**Homo sapiens SAMD9L, Sterile alpha motif domain-containing protein 9-like**

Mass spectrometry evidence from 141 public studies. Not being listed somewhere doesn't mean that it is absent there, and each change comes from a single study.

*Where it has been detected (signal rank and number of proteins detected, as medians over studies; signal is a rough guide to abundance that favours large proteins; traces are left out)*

pleura | rank 630 of 5500 (1 study)
JJN-3 cells | rank 780 of 8400 (1 study)
NCI-H929 cells | rank 910 of 8500 (1 study)
blood serum | rank 440 of 1300 (1 study)
OCI-Ly1 cells | rank 1100 of 7900 (1 study)
THP-1 macrophages (Homo sapiens with Vaccinia virus) | rank 1400 of 7200 (1 study)
RC-K8 cells | rank 1700 of 7800 (1 study)
synovial membrane | rank 1600 of 7000 (1 study)
THP-1 cells (Homo sapiens with Mycobacterium marinum) | rank 1100 of 3100 (1 study)
kidney tubular epithelial cells | rank 1900 of 9200 (1 study)
pericytes | rank 1600 of 6500 (1 study)
macrophages | rank 1300 of 3900 (1 study)
NB4 cells | rank 1300 of 3800 (1 study)
mature monocyte-derived dendritic cells (Homo sapiens with human herpesvirus 2) | rank 1400 of 3800 (1 study)
umbilical vein endothelial cells | rank 1900 of 6500 (1 study)
monocyte-derived mature dendritic cells (Homo sapiens with Human alphaherpesvirus 1) | rank 1600 of 3900 (1 study)
pericytes (Homo sapiens with Human immunodeficiency virus 1 with Severe acute respiratory syndrome coronavirus 2) | rank 2200 of 6500 (1 study)
CD8+ T cell clones | rank 1500 of 2800 (1 study)
pericytes (Homo sapiens with Severe acute respiratory syndrome coronavirus 2) | rank 2200 of 6500 (1 study)
neutrophils | rank 1700 of 3200 (1 study)
peripheral blood mononuclear cells | rank 2400 of 6100 (2 studies, 2300 to 2500)
lung | rank 3100 of 9800 (2 studies, 1300 to 5000)
organotypic epidermis | rank 2600 of 6700 (1 study)
U-87 MG cells | rank 1600 of 2500 (1 study)
head and neck squamous cell carcinoma tumor | rank 3100 of 9200 (1 study)
blood neutrophils | rank 2200 of 4300 (5 studies, 1200 to 2700)
SeAx cells | rank 2000 of 3500 (1 study)
HFFF-TERT fibroblasts (Homo sapiens with human cytomegalovirus) | rank 2900 of 7300 (1 study)
fibroblasts (Homo sapiens with Murine respirovirus) | rank 2900 of 7300 (1 study)
monocyte-derived mature dendritic cells (Homo sapiens with Human alphaherpesvirus 2) | rank 2100 of 3900 (1 study)
THP-1 macrophages | rank 2600 of 5500 (3 studies, 810 to 2900)
MRC-5 cells | rank 2600 of 5900 (1 study)
fibroblasts | rank 3000 of 7300 (1 study)
KMS-34 cells | rank 2400 of 4700 (1 study)
RPMI-8226 cells | rank 2800 of 6200 (2 studies, 1600 to 4000)
bone marrow plasma cells | rank 2800 of 5900 (1 study)
MRC-5 cells (Homo sapiens with Simian adenovirus Y25 with Severe acute respiratory syndrome coronavirus 2) | rank 2800 of 5900 (1 study)
CD3+ T cells | rank 2100 of 3100 (1 study)
coronary artery smooth muscle cells | rank 2400 of 4000 (1 study)
SW1990 cells | rank 3100 of 7000 (1 study)
intermediate monocytes | rank 2500 of 4100 (1 study)
monocyte-derived macrophages | rank 2900 of 5700 (5 studies, 2000 to 3300)
articular chondrocytes | rank 3300 of 7200 (1 study)
skin-derived mast cells | rank 2500 of 4100 (1 study)
valve interstitial cells | rank 3500 of 7600 (1 study)
CD34+ hematopoietic stem/progenitor cells | rank 3300 of 7000 (1 study)
induced regulatory T cells | rank 2400 of 3500 (1 study)
CD4+CCR6+ T cells | rank 2900 of 5000 (1 study)
LM2 cells | rank 3500 of 7400 (1 study)
meibomian gland carcinoma cells | rank 2500 of 3800 (1 study)
mesenchymal stem cells | rank 3400 of 6900 (2 studies, 2200 to 4700)
GAMG cells | rank 3400 of 6600 (1 study)
MM.1S cells | rank 3500 of 6800 (5 studies, 680 to 4200)
pancreatic tumor | rank 3900 of 8200 (2 studies, 3800 to 4000)
fibroblasts (Homo sapiens with human cytomegalovirus) | rank 3500 of 6600 (1 study)
mesangial cells | rank 3600 of 6800 (1 study)
PNT1A cells | rank 3200 of 5300 (1 study)
LM3 cells | rank 3200 of 5300 (1 study)
HFFF-TERT fibroblasts (Homo sapiens with Human betaherpesvirus 5) | rank 3700 of 7000 (2 studies, 3500 to 4000)
THP-1 cells | rank 3400 of 5500 (4 studies, 1300 to 4100)
glioblastoma cells | rank 4200 of 8700 (2 studies)
melanoma | rank 3900 of 7400 (2 studies, 3100 to 4800)
H4 cells | rank 3300 of 5100 (1 study)
LP-1 cells | rank 4200 of 8100 (1 study)
memory T cells | rank 3500 of 5500 (1 study)
HFF-1 cells (Homo sapiens with Human betaherpesvirus 5) | rank 3300 of 5100 (1 study)
metastatic pancreatic ductal adenocarcinoma tumor | rank 3900 of 7000 (1 study)
CD8+ CAR-T cells | rank 3800 of 6400 (1 study)
lymphoma cell lines | rank 4500 of 9100 (1 study)
synovial fibroblasts | rank 3700 of 6000 (1 study)
MIA PaCa-2 cells | rank 3800 of 6100 (1 study)
OPM-2 cells | rank 4400 of 8100 (1 study)
bone marrow mesenchymal stromal cells | rank 3700 of 5800 (1 study)
T cells | rank 3600 of 5400 (1 study)
naive T cells | rank 3700 of 5400 (1 study)
peripheral blood leukemia cells | rank 3800 of 5600 (1 study)
HCCLM3 cells | rank 3900 of 5800 (1 study)
HFFF2 cells (Homo sapiens with Human betaherpesvirus 5) | rank 4200 of 6800 (1 study)
HMy2.C1R cells | rank 4600 of 7700 (1 study)
MDA-MB-231 cells | rank 4600 of 7700 (5 studies, 4200 to 6400)
mammary xenograft tumor (Homo sapiens with Mus musculus) | rank 4900 of 8300 (1 study)
HFFF2 cells | rank 4400 of 6700 (1 study)
placenta barrier model | rank 4600 of 7000 (1 study)
breast tumor | rank 4500 of 6700 (1 study)
A-498 cells | rank 4700 of 7400 (1 study)
HCT116 cells | rank 5300 of 9000 (1 study)
HT-29 cells | rank 5500 of 9400 (2 studies, 5200 to 5900)
HT-1080 cells | rank 5200 of 8200 (1 study)
hTERT RPE-1 cells | rank 5000 of 7100 (1 study)
Calu-3 cells (Homo sapiens with Severe acute respiratory syndrome coronavirus 2) | rank 5100 of 7400 (1 study)
blood outgrowth endothelial cells | rank 5400 of 8300 (1 study)
mobilized peripheral blood CD34+ cells | rank 5500 of 8300 (1 study)
ovarian tumor | rank 5800 of 8900 (1 study)
A375 cells | rank 5900 of 9000 (1 study)
kidney endothelial cells | rank 5900 of 8500 (1 study)
iPSC-derived macrophages | rank 6200 of 9100 (1 study)

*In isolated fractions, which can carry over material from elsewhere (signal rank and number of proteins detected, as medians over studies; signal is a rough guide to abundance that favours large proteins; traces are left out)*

fibroblasts, organelles (Homo sapiens with Murine respirovirus) | rank 1000 of 6700 (1 study)
fibroblasts, organelles | rank 1800 of 6700 (1 study)

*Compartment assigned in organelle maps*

nucleus (UniProt gives early endosome and mitochondrion) | NCI-H1975 cells

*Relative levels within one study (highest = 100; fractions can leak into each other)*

HCC1187 cells 100, HCC70 cells 53, BT-549 cells 34, HCC1954 cells 25, down to LCC2 cells 13
MDA-MB-157 cells 100, HCC38 cells 49, SUM149PT cells 39, BT-20 cells 37, down to MCF7 cells 24
MDA-MB-231 cells 100, HCC1599 cells 41, BT-549 cells 36, HCC1937 cells 30, down to HCC2157 cells 19
CCRF-SB cells 100, TALL-104 cells 97, COG-LL-356h cells 94, DND-41 cells 47, down to Jurkat cells 9
SW1990 cells 100, MIA PaCa-2 cells 57, HPAC cells 37, Panc 10.05 cells 7

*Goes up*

human A431 epidermoid carcinoma cells | gefitinib (48 h) vs untreated, both with control siRNA | 1.5x (n=3)
human A549 cells | influenza A virus infection (18 h) vs mock | 1.8x (n=3)
human A549 lung epithelial cells carrying an ISG15-promoter Renilla reporter (AIR cells) | wild-type IFN-beta 10x vs mock | quantified only in WT IFNb 10x (n=3)
human A549 lung epithelial cells carrying an ISG15-promoter Renilla reporter (AIR cells) | IFN-beta deltaS13 1x vs mock | quantified only in dS13 IFNb 1x (n=3)
human A549 lung epithelial cells carrying an ISG15-promoter Renilla reporter (AIR cells) | IFN-beta deltaS13 10x vs mock | quantified only in dS13 IFNb 10x (n=3)
human acute myeloid leukaemia cells | TGS1 knockdown vs control shRNA | 2.1x (n=3)
human ASC/TERT1 adipose-derived mesenchymal stem cells carrying an empty vector | osteogenic induction for 14 days vs growth medium (day 0), mock control cells | 2.4x (n=3)
primary B cells isolated from human peripheral blood and cultured | EBV infection (7 days) vs uninfected | 1.3x (n=3)
primary B cells isolated from human peripheral blood and cultured | EBV infection (14 days) vs uninfected | 1.5x (n=3)
primary B cells isolated from human peripheral blood and cultured | EBV infection (28 days) vs uninfected | 1.6x (n=3)
human blood outgrowth endothelial cells grown in culture | interferon gamma vs untreated | 5.1x (n=3)
cultured human brain endothelial cells | interferon gamma vs untreated | 8.6x (n=3)
human Calu-3 lung adenocarcinoma cells | ancestral SARS-CoV-2 (3 days) vs UV-inactivated ancestral virus | 2.4x (n=3)
human Calu-3 lung adenocarcinoma cells | ancestral SARS-CoV-2 (3 days) vs not infected | 2.4x (n=3)
human Calu-3 lung adenocarcinoma cells | alpha variant SARS-CoV-2 (3 days) vs not infected | 2.2x (n=3)
human Calu-3 lung adenocarcinoma cells | ancestral SARS-CoV-2 (7 days) vs UV-inactivated ancestral virus | 2x (n=3); this study has 2 more such comparisons
cultured human cardiac endothelial cells | interferon gamma vs untreated | 5.6x (n=3)
primary human CD4 T cells | 100 U interferon-beta vs vehicle at time point 7 | 2.8x (n=4)
primary human CD4 T cells | 1000 U interferon-beta vs vehicle at time point 7 | 2.7x (n=4)
pan-cytokeratin-positive keratinocytes laser-microdissected from FFPE skin biopsies of people | toxic epidermal necrolysis vs healthy skin | quantified only in TEN (n=5)
subcellular fractions of human fibroblast cells | Sendai virus infection vs uninfected | 1.7x (n=3)
human fibroblast cells | Sendai virus (8 h) vs uninfected | 1.6x (n=2)
human gingival fibroblasts cultured in vitro | HSV-1 infection 36 h vs 0 h | 2.1x (n=3)
human gingival fibroblasts cultured in vitro | HSV-1 infection 48 h vs 0 h | 2.1x (n=3)
human gingival fibroblasts cultured in vitro | HSV-1 infection 72 h vs 0 h | 2.1x (n=3)
human GSC456 glioblastoma stem cells | YRDC knockdown vs control knockdown, both in high threonine medium | 1.5x (n=4)
human HCCLM3 hepatocellular carcinoma cells | TGFB1 (10 ng/mL, 48 h) vs untreated | 1.9x (n=3)
human HFF-1 foreskin fibroblasts | HCMV infection (48 h) vs mock, in wild-type cells | 6.2x (n=4)
human HFF-1 foreskin fibroblasts | HCMV infection (72 h) vs mock, in wild-type cells | 3.1x (n=4)
human HFF-1 foreskin fibroblasts | HCMV infection (48 h) vs mock, in ZAP knockout cells | quantified only in KO HCMV 48h (n=4)
cultured human umbilical vein endothelial cells | interferon gamma vs untreated | 6.1x (n=3)
NP-40-insoluble fraction of human IMR90 lung fibroblasts | replicative senescent vs proliferative | 1.9x (n=4)
NP-40-insoluble fraction of human IMR90 lung fibroblasts | replicative senescent vs proliferative, both ATP-supplemented | 1.9x (n=4)
proliferative early-passage human IMR90 lung fibroblasts | Inflachromene (5 days) vs untreated | quantified only in Inflachromene (n=3)
proliferative early-passage human IMR90 lung fibroblasts | serum starvation (0.01% FBS, 1 day) vs complete medium | 2x (n=3)
human IMR90 lung fibroblasts | replicative senescence vs proliferative | 2.1x (n=4)
human IMR90 lung fibroblasts | replicative senescence vs proliferative, both treated with 8 uM Bortezomib for 4 h | 2x (n=4)
human iPSC-derived macrophages (KOLF2 line) differentiated in culture | LPS (24 h) vs unstimulated | 1.6x (n=3)
human JMSU1 bladder cancer cells | erdafitinib-resistant vs parental | 2.6x (n=3)
cultured human kidney endothelial cells | interferon gamma vs untreated | 6.1x (n=3)
cultured human liver endothelial cells | interferon gamma vs untreated | 6x (n=3)
cultured human lung endothelial cells | interferon gamma vs untreated | 6.1x (n=3)
monocyte-derived myeloid cells from healthy human blood donors vs monocytes from healthy human blood donors | M1 macrophages vs monocytes | 4.5x (n=3)
human MCF-7 breast cancer cells FACS-sorted from 3D spheroids | co-culture with neural progenitor cells vs spheroids alone | 1.4x (n=4)
human MDA-MB-231 breast cancer cells | palbociclib (7 days) vs DMSO, in serum-containing medium | 1.8x (n=2)
human MDA-MB-231 breast cancer cells | palbociclib (7 days) vs DMSO, serum-free medium for the last 24 h | 1.6x (n=3)
human melanoma cells (total cell lysate) | cytokine treatment vs untreated | 15x (n=3)
in vitro polarized macrophages derived from blood monocytes of healthy donors | M1 polarization (LPS + IFN-gamma) vs M2 polarization (IL-4 + IL-13) | 8x (n=3)
human primary myoblasts from quadriceps muscle | Zika virus Pf13 (48 h) vs mock-infected | quantified only in Pf13 48 h (n=3)
human NCI-H1944 lung adenocarcinoma cells | IFN-γ (24 h) vs no IFN-γ, both with negative control siRNA | 1.9x (n=3)
human NCI-H1944 lung adenocarcinoma cells | IFN-γ (48 h) vs no IFN-γ, both with negative control siRNA | 2x (n=3)
human NCI-H1944 lung adenocarcinoma cells | IFN-γ (24 h) vs no IFN-γ, both with PTP4A1 siRNA | 2.4x (n=3)
human NCI-H1944 lung adenocarcinoma cells | IFN-γ (48 h) vs no IFN-γ, both with PTP4A1 siRNA | 2.5x (n=3)
human OCI-Ly8 diffuse large B cell lymphoma cells | DOT1L inhibitor plus EZH2 inhibitor vs DMSO | 11x (n=4)
human SH-SY5Y neuroblastoma cells | differentiation for 10 days vs undifferentiated, wild type | 4.4x (n=3)
human THP-1 cells | Semliki Forest virus infection vs mock | 2.3x (n=4)
human THP-1 monocytic cells | interferon alpha (10 ng/mL, 16 h) vs untreated | 2.7x (n=3)
PMA-differentiated human THP-1 macrophages | heat-inactivated MVA (12 h) vs mock-infected (12 h) | 2.4x (n=2)
PMA-differentiated human THP-1 macrophages | LPS + IFNγ (48 h) vs PBS control | 6.6x (n=4)
PMA-differentiated human THP-1 macrophages | M1-like polarization (IFN-gamma + LPS) vs M0 macrophages | quantified only in M1 (n=3)
human U251 glioblastoma cells under continuous temozolomide treatment | temozolomide for 10 days vs untreated | 1.5x (n=5)
human WI-38 fibroblast cells | aging vs control | 2.4x

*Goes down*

human induced pluripotent stem cells 201B7 vs human dermal fibroblasts HDF1388 in culture | iPSC 201B7 vs parental dermal fibroblasts | quantified only in Fibroblasts (n=3)
human KGN granulosa tumor cells | PUM2 siRNA vs non-targeting siRNA | 1.5x (n=3)
human macrophages cultured on type I collagen | M2a vs M1 polarization, both in 2D culture | 6.7x (n=2)
primary human monocyte-derived macrophages differentiated in vitro from blood CD14+ monocytes | M2a (M-CSF, then IL-4 and IL-13) vs M1 (GM-CSF, then LPS and IFN-γ) | quantified only in M1 (n=4)
monocyte-derived myeloid cells from healthy human blood donors | CAF-induced MDSC vs immature dendritic cells | 2x (n=3)
patient-derived organoids from metastatic prostate cancer (line B110L) | olaparib plus abiraterone vs olaparib alone (24 h) | 1.5x (n=2)
in vitro differentiated human SGBS adipocytes | rosiglitazone vs DMSO (8 days) | 2.3x (n=3)
in vitro differentiated human SGBS adipocytes | 10 µM TBBPS vs DMSO (8 days) | 1.6x (n=4)
in vitro differentiated human SGBS adipocytes | 10 µM TCBPS vs DMSO (8 days) | 1.6x (n=4)
PMA-differentiated human THP-1 macrophages | MVA infection (12 h) vs mock-infected (12 h) | 1.7x (n=2)
human UM-Chor1 chordoma cells expressing Cas9 | TBXT-inhibiting DARPin D4 vs control DARPin E3_5, both with non-targeting sgRNA | 3.7x (n=3)
human UM-Chor1 chordoma cells expressing Cas9 | TBXT-inhibiting DARPin D4 vs control DARPin E3_5, both with IGFBP3 knockout | 3.4x (n=3)

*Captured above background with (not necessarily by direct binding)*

streptavidin pull-downs of biotinylated proteins from human T-REx Flp-In HEK293 cells expressing Flag-miniTurbo | miniTurbo-NEDD4-1 proximity labeling vs miniTurbo alone | quantified only in NEDD4-1 bait (n=2)

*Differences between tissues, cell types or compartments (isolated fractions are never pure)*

Homo sapiens CD4+ T cells | nucleus vs cytosol, resting cells | 2.5x lower (n=3)
Homo sapiens CD4+ T cells | membrane/organelle fraction vs cytosol, resting cells | 2.1x lower (n=3)